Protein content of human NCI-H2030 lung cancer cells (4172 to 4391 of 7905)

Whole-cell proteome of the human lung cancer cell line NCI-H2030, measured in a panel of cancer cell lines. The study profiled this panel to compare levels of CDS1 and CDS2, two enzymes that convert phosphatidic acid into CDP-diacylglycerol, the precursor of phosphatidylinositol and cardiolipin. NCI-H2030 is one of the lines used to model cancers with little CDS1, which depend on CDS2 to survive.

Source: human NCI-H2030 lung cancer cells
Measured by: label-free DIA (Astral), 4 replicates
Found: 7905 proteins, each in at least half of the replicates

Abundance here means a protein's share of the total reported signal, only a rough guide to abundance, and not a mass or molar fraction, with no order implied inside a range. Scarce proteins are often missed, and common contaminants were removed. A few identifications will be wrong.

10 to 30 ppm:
ACOT8 Acyl-coenzyme A thioesterase 8
ACTR8 Actin-related protein 8
ADGRG6 Adhesion G-protein coupled receptor G6
AIDA Axin interactor, dorsalization-associated protein
AKAP10 A-kinase anchor protein 10, mitochondrial
ALAD Delta-aminolevulinic acid dehydratase
ALG13 UDP-N-acetylglucosamine transferase subunit ALG13
ALG2 Alpha-1,3/1,6-mannosyltransferase ALG2
ANAPC2 Anaphase-promoting complex subunit 2
ANO6 Anoctamin-6
APIP Methylthioribulose-1-phosphate dehydratase
APOBEC3F DNA dC->dU-editing enzyme APOBEC-3F
ARMC8 Armadillo repeat-containing protein 8
ATAD3B ATPase family AAA domain-containing protein 3B
ATE1 Arginyl-tRNA--protein transferase 1
ATF6 Cyclic AMP-dependent transcription factor ATF-6 alpha
ATP13A1 Endoplasmic reticulum transmembrane helix translocase
ATP2C1 Calcium-transporting ATPase type 2C member 1
AURKAIP1 Small ribosomal subunit protein mS38
AVL9 Late secretory pathway protein AVL9 homolog
BABAM1 BRISC and BRCA1-A complex member 1
BCL10 B-cell lymphoma/leukemia 10
C2CD5 C2 domain-containing protein 5
CASP6 Caspase-6
CBL E3 ubiquitin-protein ligase CBL
CCDC51 Mitochondrial potassium channel
CCPG1 Cell cycle progression protein 1
CEMIP2 Cell surface hyaluronidase CEMIP2
CFAP418 Cilia- and flagella-associated protein 418
CHEK1 Serine/threonine-protein kinase Chk1
CLCC1 Chloride channel CLIC-like protein 1
CMTM3 CKLF-like MARVEL transmembrane domain-containing protein 3
CMTR2 Cap-specific mRNA (nucleoside-2'-O-)-methyltransferase 2
CNOT9 CCR4-NOT transcription complex subunit 9
CSNK1G3/CSNK1G1/CSNK1G2 Casein kinase I isoform gamma-3
CWC25 Pre-mRNA-splicing factor CWC25 homolog
DBNL Drebrin-like protein
DCAF1 DDB1- and CUL4-associated factor 1
DDX55 ATP-dependent RNA helicase DDX55
DHRS7B Dehydrogenase/reductase SDR family member 7B
DPY19L1 Protein C-mannosyl-transferase DPY19L1
EHMT2 Histone-lysine N-methyltransferase EHMT2
EI24 Etoposide-induced protein 2.4 homolog
EML3 Echinoderm microtubule-associated protein-like 3
ENDOD1 Endonuclease domain-containing 1 protein
ENDOG Endonuclease G, mitochondrial
EP300 Histone acetyltransferase p300
EPS8 Epidermal growth factor receptor kinase substrate 8
ERRFI1 ERBB receptor feedback inhibitor 1
ESYT2 Extended synaptotagmin-2
FAM118B Protein FAM118B
FAM120B Constitutive coactivator of peroxisome proliferator-activated receptor gamma
FAM241B Protein FAM241B
FBXL18 F-box/LRR-repeat protein 18
FKRP Ribitol 5-phosphate transferase FKRP
FNDC3A Fibronectin type-III domain-containing protein 3A
FUNDC2 FUN14 domain-containing protein 2
GDF5 Growth/differentiation factor 5
GMFG Glia maturation factor gamma
GOLGA1 Golgin subfamily A member 1
HABP4 Intracellular hyaluronan-binding protein 4
HLA-C HLA class I histocompatibility antigen, C alpha chain
HSD3B7 3 beta-hydroxysteroid dehydrogenase type 7
IFT74 Intraflagellar transport protein 74 homolog
IFT81 Intraflagellar transport protein 81 homolog
IMPDH1 Inosine-5'-monophosphate dehydrogenase 1
INTS14 Integrator complex subunit 14
INTS6 Integrator complex subunit 6
ISCA2 Iron-sulfur cluster assembly 2 homolog, mitochondrial
ITPR3 Inositol 1,4,5-trisphosphate-gated calcium channel ITPR3
IVNS1ABP Influenza virus NS1A-binding protein
KHDC4 KH homology domain-containing protein 4
KIF13B Kinesin-like protein KIF13B
LAMTOR1 Ragulator complex protein LAMTOR1
LENG1 Leukocyte receptor cluster member 1
LGALSL Galectin-related protein
LMCD1 LIM and cysteine-rich domains protein 1
LNPK Endoplasmic reticulum junction formation protein lunapark
LZTS2 Leucine zipper putative tumor suppressor 2
MAFG Transcription factor MafG
MAN1B1 Endoplasmic reticulum mannosyl-oligosaccharide 1,2-alpha-mannosidase
MCM3AP Germinal-center associated nuclear protein
MED15 Mediator of RNA polymerase II transcription subunit 15
MED4 Mediator of RNA polymerase II transcription subunit 4
MED8 Mediator of RNA polymerase II transcription subunit 8
MEN1 Menin
METTL14 N(6)-adenosine-methyltransferase non-catalytic subunit METTL14
METTL16 RNA N(6)-adenosine-methyltransferase METTL16
MKRN2 E3 ubiquitin-protein ligase makorin-2
MMUT Methylmalonyl-CoA mutase, mitochondrial
MPHOSPH8 M-phase phosphoprotein 8
MTMR12 Myotubularin-related protein 12
MYEF2 Myelin expression factor 2
MYO5C Unconventional myosin-Vc
NDE1 Nuclear distribution protein nudE homolog 1
NDUFA11 NADH dehydrogenase [ubiquinone] 1 alpha subcomplex subunit 11
NDUFAB1 Acyl carrier protein, mitochondrial
NEDD1 Protein NEDD1
NELFE Negative elongation factor E
NFIB Nuclear factor 1 B-type
NFKBIB NF-kappa-B inhibitor beta
NMNAT1 Nicotinamide/nicotinic acid mononucleotide adenylyltransferase 1
NR2F2/NR2F1 COUP transcription factor 2
NRDE2 Nuclear exosome regulator NRDE2
NTAQ1 Protein N-terminal glutamine amidohydrolase
OCRL Inositol polyphosphate 5-phosphatase OCRL
OR1L8 Olfactory receptor 1L8
OR5K1/OR5K2 Olfactory receptor 5K1
OVCA2 Esterase OVCA2
P3H3 Prolyl 3-hydroxylase 3
PARVB Beta-parvin
PCCA Propionyl-CoA carboxylase alpha chain, mitochondrial
PCNT Pericentrin
PDXP Chronophin
PGGT1B Geranylgeranyl transferase type-1 subunit beta
PHF10 PHD finger protein 10
PIK3C3 Phosphatidylinositol 3-kinase catalytic subunit type 3
PIK3CB Phosphatidylinositol 4,5-bisphosphate 3-kinase catalytic subunit beta isoform
PKLR Pyruvate kinase PKLR
PKN1 Serine/threonine-protein kinase N1
PLIN2 Perilipin-2
PLPP2 Phospholipid phosphatase 2
PLSCR1 Phospholipid scramblase 1
PODXL Podocalyxin
POLR3E DNA-directed RNA polymerase III subunit RPC5
PPP1R3D Protein phosphatase 1 regulatory subunit 3D
PSMB10 Proteasome subunit beta type-10
PTCD1 Pentatricopeptide repeat-containing protein 1, mitochondrial
PTPRJ Receptor-type tyrosine-protein phosphatase eta
PUS3 tRNA pseudouridine(38/39) synthase
QRSL1 Glutamyl-tRNA(Gln) amidotransferase subunit A, mitochondrial
RAB23 Ras-related protein Rab-23
RAB2B Ras-related protein Rab-2B
RAB4B Ras-related protein Rab-4B
RAB5B Ras-related protein Rab-5B
RBM6 RNA-binding protein 6
RBPJ Recombining binding protein suppressor of hairless
REL Proto-oncogene c-Rel
RELL1 RELT-like protein 1
RIPOR1 Rho family-interacting cell polarization regulator 1
RNF14 E3 ubiquitin-protein ligase RNF14
RPP25 Ribonuclease P protein subunit p25
RPRD1A Regulation of nuclear pre-mRNA domain-containing protein 1A
RUSF1 RUS family member 1
SAMD1 Sterile alpha motif domain-containing protein 1
SBNO1 Protein strawberry notch homolog 1
SCLY Selenocysteine lyase
SGTB Small glutamine-rich tetratricopeptide repeat-containing protein beta
SIL1 Nucleotide exchange factor SIL1
SIRT6 NAD-dependent protein deacylase sirtuin-6
SLAIN2 SLAIN motif-containing protein 2
SLC12A7 Solute carrier family 12 member 7
SLC5A6 Sodium-dependent multivitamin transporter
SMC5 Structural maintenance of chromosomes protein 5
SMN1 Survival motor neuron protein
SNIP1 Smad nuclear-interacting protein 1
SNX18 Sorting nexin-18
SNX7 Sorting nexin-7
SOX15 Transcription factor SOX-15
SP1 Transcription factor Sp1
SP3 Transcription factor Sp3
SPRY4 Protein sprouty homolog 4
SRGAP2 SLIT-ROBO Rho GTPase-activating protein 2
SRPK2 SRSF protein kinase 2
SSR3 Translocon-associated protein subunit gamma
STAG1 Cohesin subunit SA-1
STARD3NL STARD3 N-terminal-like protein
STX10 Syntaxin-10
SUZ12 Polycomb protein SUZ12
TAF1 Transcription initiation factor TFIID subunit 1
TAF4 Transcription initiation factor TFIID subunit 4
TAF6 Transcription initiation factor TFIID subunit 6
TAGLN Transgelin
TBC1D10B TBC1 domain family member 10B
TBC1D2 TBC1 domain family member 2A
TDP1 Tyrosyl-DNA phosphodiesterase 1
TFAP2D Transcription factor AP-2-delta
TFPI2 Tissue factor pathway inhibitor 2
THAP11 THAP domain-containing protein 11
TIMM22 Mitochondrial import inner membrane translocase subunit Tim22
TLR3 Toll-like receptor 3
TMEM11 Transmembrane protein 11, mitochondrial
TMEM223 Transmembrane protein 223
TMEM245 Transmembrane protein 245
TMEM9 Proton-transporting V-type ATPase complex assembly regulator TMEM9
TOX2 TOX high mobility group box family member 2
TRIM27 Zinc finger protein RFP
TRIM33 E3 ubiquitin-protein ligase TRIM33
TRIOBP TRIO and F-actin-binding protein
TRMU Mitochondrial tRNA-specific 2-thiouridylase 1
TSPAN14 Tetraspanin-14
TSSC4 U5 small nuclear ribonucleoprotein TSSC4
TTF2 Transcription termination factor 2
TUFT1 Tuftelin
TYW3 tRNA wybutosine-synthesizing protein 3 homolog
UBAC2 Ubiquitin-associated domain-containing protein 2
UBE2C Ubiquitin-conjugating enzyme E2 C
UBE2J1 Ubiquitin-conjugating enzyme E2 J1
UBR1 E3 ubiquitin-protein ligase UBR1
UBXN4 UBX domain-containing protein 4
UFSP2 Ufm1-specific protease 2
USP22 Ubiquitin carboxyl-terminal hydrolase 22
USP33 Ubiquitin carboxyl-terminal hydrolase 33
UTP23 rRNA-processing protein UTP23 homolog
VPS18 Vacuolar protein sorting-associated protein 18 homolog
WASH4P/WASHC1/WASH6P/… Putative WAS protein family homolog 4
WASHC3 WASH complex subunit 3
WDR20 WD repeat-containing protein 20
WDR37 WD repeat-containing protein 37
WDR76 WD repeat-containing protein 76
WDR89 WD repeat-containing protein 89
WDR91 WD repeat-containing protein 91
WIPF2 WAS/WASL-interacting protein family member 2
YEATS2 YEATS domain-containing protein 2
YIF1B Protein YIF1B
ZBTB8OS Protein archease
ZC3H7B Zinc finger CCCH domain-containing protein 7B
ZMYND11 Zinc finger MYND domain-containing protein 11
ZNF598 E3 ubiquitin-protein ligase ZNF598
ZNHIT6 Box C/D snoRNA protein 1